**P0104B02.16-2, Glutamate decarboxylase, Oryza sativa**

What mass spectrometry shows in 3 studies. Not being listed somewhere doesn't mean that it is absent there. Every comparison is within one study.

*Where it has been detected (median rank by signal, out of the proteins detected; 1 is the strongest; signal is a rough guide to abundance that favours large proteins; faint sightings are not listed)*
seed	rank 640 of 6000 (1 study)
seedling	rank 860 of 4200 (1 study)
leaf	rank 2200 of 7700 (2 studies, 1200 to 3200)

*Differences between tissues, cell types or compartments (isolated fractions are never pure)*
seed vs leaf — Oryza sativa — 2.6× higher (n=3)